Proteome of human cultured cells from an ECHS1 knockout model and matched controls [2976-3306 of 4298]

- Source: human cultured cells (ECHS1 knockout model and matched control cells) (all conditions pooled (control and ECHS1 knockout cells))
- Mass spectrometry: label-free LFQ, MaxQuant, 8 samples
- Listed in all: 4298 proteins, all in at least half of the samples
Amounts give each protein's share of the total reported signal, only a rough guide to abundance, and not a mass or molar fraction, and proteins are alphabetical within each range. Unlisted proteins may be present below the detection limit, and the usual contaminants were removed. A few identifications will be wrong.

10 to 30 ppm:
gene_name	name
AASDHPPT	L-aminoadipate-semialdehyde dehydrogenase-phosphopantetheinyl transferase
AATF	Protein AATF
ABHD17B	Alpha/beta hydrolase domain-containing protein 17B
ABT1	Activator of basal transcription 1
ACACA	Acetyl-CoA carboxylase 1
ACAD8	Isobutyryl-CoA dehydrogenase, mitochondrial
ACBD3	Golgi resident protein GCP60
ACOX1	Peroxisomal acyl-coenzyme A oxidase 1
ADAM17	Disintegrin and metalloproteinase domain-containing protein 17
AEBP1	Adipocyte enhancer-binding protein 1
AFG1L	AFG1-like ATPase
AMPH	Amphiphysin
ANKRD46	Ankyrin repeat domain-containing protein 46
AP3M1	AP-3 complex subunit mu-1
ARF5	ADP-ribosylation factor 5
ARFIP1	Arfaptin-1
ARHGAP1	Rho GTPase-activating protein 1
ARL3	ADP-ribosylation factor-like protein 3
ARMCX2	Armadillo repeat-containing X-linked protein 2
ASAH1	Acid ceramidase
ATP11C	Phospholipid-transporting ATPase IG
ATP6AP2	Renin receptor
ATP6V0A2	V-type proton ATPase 116 kDa subunit a 2
ATP6V1G1	V-type proton ATPase subunit G 1
ATP6V1H	V-type proton ATPase subunit H
ATXN2	Ataxin-2
AURKB	Aurora kinase B
B4GALT5	Beta-1,4-galactosyltransferase 5
BAG6	Large proline-rich protein BAG6
BCLAF1	Bcl-2-associated transcription factor 1
BLVRB	Flavin reductase (NADPH)
BRD3	Bromodomain-containing protein 3
BYSL	Bystin
C11orf68	UPF0696 protein C11orf68
CAPN1	Calpain-1 catalytic subunit
CASK	Peripheral plasma membrane protein CASK
CBX8	Chromobox protein homolog 8
CCDC6	Coiled-coil domain-containing protein 6
CDC27	Cell division cycle protein 27 homolog
CDC42EP4	Cdc42 effector protein 4
CDK5RAP1	Mitochondrial tRNA methylthiotransferase CDK5RAP1
CEP128	Centrosomal protein of 128 kDa
CEP170	Centrosomal protein of 170 kDa
CFAP298	Cilia- and flagella-associated protein 298
CGGBP1	CGG triplet repeat-binding protein 1
CHAF1B	Chromatin assembly factor 1 subunit B
CHCHD1	Small ribosomal subunit protein mS37
CHMP5	Charged multivesicular body protein 5
CLASP2	CLIP-associating protein 2
CNNM4	Metal transporter CNNM4
COL12A1	Collagen alpha-1(XII) chain
COL4A2	Collagen alpha-2(IV) chain
COX18	Cytochrome c oxidase assembly protein COX18, mitochondrial
CPSF1	Cleavage and polyadenylation specificity factor subunit 1
CRNKL1	Crooked neck-like protein 1
CSNK1G3	Casein kinase I isoform gamma-3
CST3	Cystatin-C
CTDSPL2	CTD small phosphatase-like protein 2
CTNNBL1	Beta-catenin-like protein 1
CUL4A	Cullin-4A
CZIB	CXXC motif containing zinc binding protein
DCUN1D5	DCN1-like protein 5
DDX23	Probable ATP-dependent RNA helicase DDX23
DDX54	ATP-dependent RNA helicase DDX54
DEGS1	Sphingolipid delta(4)-desaturase DES1
DFFA	DNA fragmentation factor subunit alpha
DIAPH1	Protein diaphanous homolog 1
DMAP1	DNA methyltransferase 1-associated protein 1
DNAJC1	DnaJ homolog subfamily C member 1
DNPEP	Aspartyl aminopeptidase
DNPH1	5-hydroxymethyl-dUMP N-hydrolase
DOCK7	Dedicator of cytokinesis protein 7
DPP9	Dipeptidyl peptidase 9
ECPAS	Proteasome adapter and scaffold protein ECM29
EFCAB14	EF-hand calcium-binding domain-containing protein 14
EFR3A	Protein EFR3 homolog A
EIF2B1	Translation initiation factor eIF2B subunit alpha
ELMO2	Engulfment and cell motility protein 2
ENDOD1	Endonuclease domain-containing 1 protein
ENPP4	Bis(5'-adenosyl)-triphosphatase ENPP4
ERCC2	General transcription and DNA repair factor IIH helicase subunit XPD
EXOC4	Exocyst complex component 4
EXOC7	Exocyst complex component 7
EXOSC3	Exosome complex component RRP40
FAM210B	Protein FAM210B, mitochondrial
FARP1	FERM, ARHGEF and pleckstrin domain-containing protein 1
FLVCR1	Choline/ethanolamine transporter FLVCR1
FRMD6	FERM domain-containing protein 6
FXR2	RNA-binding protein FXR2
G3BP2	Ras GTPase-activating protein-binding protein 2
GATC	Glutamyl-tRNA(Gln) amidotransferase subunit C, mitochondrial
GGCT	Gamma-glutamylcyclotransferase
GIGYF2	GRB10-interacting GYF protein 2
GLA	Alpha-galactosidase A
GLTP	Glycolipid transfer protein
GOLM2	Protein GOLM2
GORASP2	Golgi reassembly-stacking protein 2
GOSR1	Golgi SNAP receptor complex member 1
GPAT4	Glycerol-3-phosphate acyltransferase 4
GPD1L	Glycerol-3-phosphate dehydrogenase 1-like protein
GPHN	Gephyrin
GTF2E2	Transcription initiation factor IIE subunit beta
GTF2F2	General transcription factor IIF subunit 2
GTPBP1	GTP-binding protein 1
GTPBP3	5-taurinomethyluridine-[tRNA] synthase subunit GTPB3, mitochondrial
GUF1	Translation factor GUF1, mitochondrial
GUSB	Beta-glucuronidase
GXYLT1	Glucoside xylosyltransferase 1
HIP1R	Huntingtin-interacting protein 1-related protein
HSPA13	Heat shock 70 kDa protein 13
IDE	Insulin-degrading enzyme
ILKAP	Integrin-linked kinase-associated serine/threonine phosphatase 2C
IMP4	U3 small nucleolar ribonucleoprotein protein IMP4
INPP5K	Inositol polyphosphate 5-phosphatase K
INTS5	Integrator complex subunit 5
ITCH	E3 ubiquitin-protein ligase Itchy homolog
ITPR1	Inositol 1,4,5-trisphosphate-gated calcium channel ITPR1
ITPRIP	Inositol 1,4,5-trisphosphate receptor-interacting protein
IWS1	Protein IWS1 homolog
JAK1	Tyrosine-protein kinase JAK1
JPT2	Jupiter microtubule associated homolog 2
KAT7	Histone acetyltransferase KAT7
KDM2A	Lysine-specific demethylase 2A
KIDINS220	Kinase D-interacting substrate of 220 kDa
KIRREL1	Kin of IRRE-like protein 1
KPNA6	Importin subunit alpha-7
LAMTOR2	Ragulator complex protein LAMTOR2
LAMTOR5	Ragulator complex protein LAMTOR5
LIG3	DNA ligase 3
LLPH	Protein LLP homolog
LRWD1	Leucine-rich repeat and WD repeat-containing protein 1
LSM8	U6 snRNA-associated Sm-like protein LSm8
LTA4H	Leukotriene A-4 hydrolase
LUC7L3	Luc7-like protein 3
MAFF	Transcription factor MafF
MAP2K2	Dual specificity mitogen-activated protein kinase kinase 2
MGAT1	Alpha-1,3-mannosyl-glycoprotein 2-beta-N-acetylglucosaminyltransferase
MIEF1	Mitochondrial ribosome and complex I assembly factor AltMIEF1
MINPP1	Multiple inositol polyphosphate phosphatase 1
MLH1	DNA mismatch repair protein Mlh1
MORC2	ATPase MORC2
MORF4L2	Mortality factor 4-like protein 2
MPC1	Mitochondrial pyruvate carrier 1
MPHOSPH8	M-phase phosphoprotein 8
MPP7	MAGUK p55 subfamily member 7
MRGBP	MRG/MORF4L-binding protein
MTA3	Metastasis-associated protein MTA3
MTPN	Myotrophin
MVK	Mevalonate kinase
MYO18A	Unconventional myosin-XVIIIa
MYO5A	Unconventional myosin-Va
MYO6	Unconventional myosin-VI
NACC1	Nucleus accumbens-associated protein 1
NBN	Nibrin
NECAP2	Adaptin ear-binding coat-associated protein 2
NEGR1	Neuronal growth regulator 1
NFYB	Nuclear transcription factor Y subunit beta
NIPA1	Magnesium transporter NIPA1
NKRF	NF-kappa-B-repressing factor
NLE1	Notchless protein homolog 1
NMNAT1	Nicotinamide/nicotinic acid mononucleotide adenylyltransferase 1
NOA1	Nitric oxide-associated protein 1
NOM1	Nucleolar MIF4G domain-containing protein 1
NOP14	Nucleolar protein 14
NOP9	Nucleolar protein 9
NOSIP	Nitric oxide synthase-interacting protein
NRP2	Neuropilin-2
NSD2	Histone-lysine N-methyltransferase NSD2
NSFL1C	NSFL1 cofactor p47
NSMCE4A	Non-structural maintenance of chromosomes element 4 homolog A
NT5C	5'(3')-deoxyribonucleotidase, cytosolic type
NTMT1	N-terminal Xaa-Pro-Lys N-methyltransferase 1
NTSR1	Neurotensin receptor type 1
NUDCD1	NudC domain-containing protein 1
NUDCD3	NudC domain-containing protein 3
NUDT16	U8 snoRNA-decapping enzyme
NUP42	Nucleoporin NUP42
NVL	Nuclear valosin-containing protein-like
NXF1	Nuclear RNA export factor 1
OMA1	Metalloendopeptidase OMA1, mitochondrial
OSBPL11	Oxysterol-binding protein-related protein 11
P3H3	Prolyl 3-hydroxylase 3
PAK1IP1	p21-activated protein kinase-interacting protein 1
PAK4	Serine/threonine-protein kinase PAK 4
PALM2AKAP2	PALM2-AKAP2 fusion protein
PANX1	Pannexin-1
PAPSS2	Bifunctional 3'-phosphoadenosine 5'-phosphosulfate synthase 2
PARD3	Partitioning defective 3 homolog
PAWR	PRKC apoptosis WT1 regulator protein
PCNP	PEST proteolytic signal-containing nuclear protein
PCYOX1L	Prenylcysteine oxidase 1-like
PDZD8	PDZ domain-containing protein 8
PGAP4	GPI-N-acetylgalactosamine transferase PGAP4
PGM2	Phosphopentomutase
PHLDA2	Pleckstrin homology-like domain family A member 2
PIK3CD	Phosphatidylinositol 4,5-bisphosphate 3-kinase catalytic subunit delta isoform
PKN2	Serine/threonine-protein kinase N2
PLBD1	Phospholipase B-like 1
PLIN2	Perilipin-2
PLK1	Serine/threonine-protein kinase PLK1
PNKP	Bifunctional polynucleotide phosphatase/kinase
PNPLA6	Patatin-like phospholipase domain-containing protein 6
POLDIP3	Polymerase delta-interacting protein 3
POLE3	DNA polymerase epsilon subunit 3
POLR2G	DNA-directed RNA polymerase II subunit RPB7
PPAN	Suppressor of SWI4 1 homolog
PPHLN1	Periphilin-1
PPIE	Peptidyl-prolyl cis-trans isomerase E
PPM1G	Protein phosphatase 1G
PPP1R9B	Neurabin-2
PPP2R1B	Serine/threonine-protein phosphatase 2A 65 kDa regulatory subunit A beta isoform
PPP2R5D	Serine/threonine-protein phosphatase 2A 56 kDa regulatory subunit delta isoform
PPP6C	Serine/threonine-protein phosphatase 6 catalytic subunit
PPTC7	Protein phosphatase PTC7 homolog
PRKAA1	5'-AMP-activated protein kinase catalytic subunit alpha-1
PRKAG1	5'-AMP-activated protein kinase subunit gamma-1
PRKCD	Protein kinase C delta type
PRKCI	Protein kinase C iota type
PRMT3	Protein arginine N-methyltransferase 3
PRPS2	Ribose-phosphate pyrophosphokinase 2
PRRC1	Protein PRRC1
PTBP2	Polypyrimidine tract-binding protein 2
PTPN12	Tyrosine-protein phosphatase non-receptor type 12
PTPRA	Receptor-type tyrosine-protein phosphatase alpha
PUM2	Pumilio homolog 2
PURB	Transcriptional regulator protein Pur-beta
RAB24	Ras-related protein Rab-24
RAB29	Ras-related protein Rab-7L1
RAB2B	Ras-related protein Rab-2B
RACGAP1	Rac GTPase-activating protein 1
RAI1	Retinoic acid-induced protein 1
RARS2	Probable arginine--tRNA ligase, mitochondrial
RASA3	Ras GTPase-activating protein 3
RBM17	Splicing factor 45
RBM19	Probable RNA-binding protein 19
RBM27	RNA-binding protein 27
RBM28	RNA-binding protein 28
RBM42	RNA-binding protein 42
REEP4	Receptor expression-enhancing protein 4
RETREG3	Reticulophagy regulator 3
RFC1	Replication factor C subunit 1
RNF5	E3 ubiquitin-protein ligase RNF5
RNPEP	Aminopeptidase B
ROCK2	Rho-associated protein kinase 2
RPRD1A	Regulation of nuclear pre-mRNA domain-containing protein 1A
RPUSD3	Mitochondrial mRNA pseudouridine synthase RPUSD3
RTF2	Replication termination factor 2
RUNX3	Runt-related transcription factor 3
RXRB	Retinoic acid receptor RXR-beta
SAE1	SUMO-activating enzyme subunit 1
SEC24A	Protein transport protein Sec24A
SEPTIN6	Septin-6
SEPTIN8	Septin-8
SH3GL1	Endophilin-A2
SH3KBP1	SH3 domain-containing kinase-binding protein 1
SIX4	Homeobox protein SIX4
SKIC8	Superkiller complex protein 8
SLC25A51	Mitochondrial nicotinamide adenine dinucleotide transporter SLC25A51
SLC30A9	Proton-coupled zinc antiporter SLC30A9, mitochondrial
SLC37A4	Glucose-6-phosphate exchanger SLC37A4
SLMAP	Sarcolemmal membrane-associated protein
SMARCA2	SWI/SNF-related matrix-associated actin-dependent regulator of chromatin subfamily A member 2
SNX9	Sorting nexin-9
SPART	Spartin
SPECC1	Cytospin-B
SPG7	Mitochondrial inner membrane m-AAA protease component paraplegin
SRBD1	S1 RNA-binding domain-containing protein 1
SRP19	Signal recognition particle 19 kDa protein
SRP54	Signal recognition particle subunit SRP54
ST3GAL1	CMP-N-acetylneuraminate-beta-galactosamide-alpha-2,3-sialyltransferase 1
STAM	Signal transducing adapter molecule 1
STAMBP	STAM-binding protein
STEAP1	STEAP1 protein
STRN	Striatin
STX10	Syntaxin-10
STX17	Syntaxin-17
SURF1	Surfeit locus protein 1
SWAP70	Switch-associated protein 70
SYNGR2	Synaptogyrin-2
SYVN1	E3 ubiquitin-protein ligase synoviolin
TBC1D10B	TBC1 domain family member 10B
TBCB	Tubulin-folding cofactor B
TBCE	Tubulin-specific chaperone E
TBL1XR1	F-box-like/WD repeat-containing protein TBL1XR1
TGFBR1	TGF-beta receptor type-1
THBS1	Thrombospondin-1
THOP1	Thimet oligopeptidase
TMEM161A	Transmembrane protein 161A
TMEM245	Transmembrane protein 245
TMUB1	Transmembrane and ubiquitin-like domain-containing protein 1
TNKS1BP1	182 kDa tankyrase-1-binding protein
TOP1MT	DNA topoisomerase I, mitochondrial
TOP3A	DNA topoisomerase 3-alpha
TOX2	TOX high mobility group box family member 2
TPP2	Tripeptidyl-peptidase 2
TPX2	Targeting protein for Xklp2
TRIP11	Thyroid receptor-interacting protein 11
TRPM4	Transient receptor potential cation channel subfamily M member 4
TTC19	Tetratricopeptide repeat protein 19, mitochondrial
TUBGCP2	Gamma-tubulin complex component 2
UBA5	Ubiquitin-like modifier-activating enzyme 5
UBE2J1	Ubiquitin-conjugating enzyme E2 J1
UBE2T	Ubiquitin-conjugating enzyme E2 T
UBFD1	Ubiquitin domain-containing protein UBFD1
UBL4A	Ubiquitin-like protein 4A
UBR4	E3 ubiquitin-protein ligase UBR4
UBXN1	UBX domain-containing protein 1
UFC1	Ubiquitin-fold modifier-conjugating enzyme 1
UGT8	2-hydroxyacylsphingosine 1-beta-galactosyltransferase
UNG	Uracil-DNA glycosylase
USO1	General vesicular transport factor p115
USP33	Ubiquitin carboxyl-terminal hydrolase 33
UTP23	rRNA-processing protein UTP23 homolog
UTP6	U3 small nucleolar RNA-associated protein 6 homolog
VAMP4	Vesicle-associated membrane protein 4
VEZF1	Vascular endothelial zinc finger 1
VLDLR	Very low-density lipoprotein receptor
VPS13A	Intermembrane lipid transfer protein VPS13A
VPS28	Vacuolar protein sorting-associated protein 28 homolog
VTI1B	Vesicle transport through interaction with t-SNAREs homolog 1B
WAPL	Wings apart-like protein homolog
XPC	DNA repair protein complementing XP-C cells
XPR1	Solute carrier family 53 member 1
YRDC	Threonylcarbamoyl-AMP synthase
YTHDF2	YTH domain-containing family protein 2
ZC3H11A	Zinc finger CCCH domain-containing protein 11A
ZFYVE21	Zinc finger FYVE domain-containing protein 21
ZNF143/ZNF76	Zinc finger protein 143
ZNF148	Zinc finger protein 148
ZNF384	Zinc finger protein 384
ZNF622	Cytoplasmic 60S subunit biogenesis factor ZNF622